**Monocopper oxidase-like protein SKU5 (VIT_02s0154g00080) in Vitis vinifera [D7TN11]**

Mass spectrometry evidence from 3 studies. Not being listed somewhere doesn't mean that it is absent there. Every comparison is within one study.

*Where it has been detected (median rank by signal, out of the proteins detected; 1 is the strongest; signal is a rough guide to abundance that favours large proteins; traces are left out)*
- berry mesocarp | rank 120 of 1400 (1 study)
- leaf petiole | rank 230 of 3900 (1 study)
- leaf petiole (Vitis vinifera with Grapevine red blotch virus) | rank 350 of 4000 (1 study)
- berry skin | rank 450 of 1000 (1 study)
- berry skin (Vitis vinifera with Vitis berlandieri with Vitis riparia) | rank 490 of 1000 (1 study)
- young leaf | rank 770 of 2400 (1 study)
- young leaf (Vitis vinifera with Grapevine red blotch virus) | rank 880 of 2400 (1 study)
- leaf | rank 970 of 2300 (1 study)
- leaf (Vitis vinifera with Grapevine red blotch virus) | rank 2100 of 3000 (1 study)

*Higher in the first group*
- berry mesocarp of Niagara Rosada grapevine | veraison vs pre-veraison | 1.6x (n=3)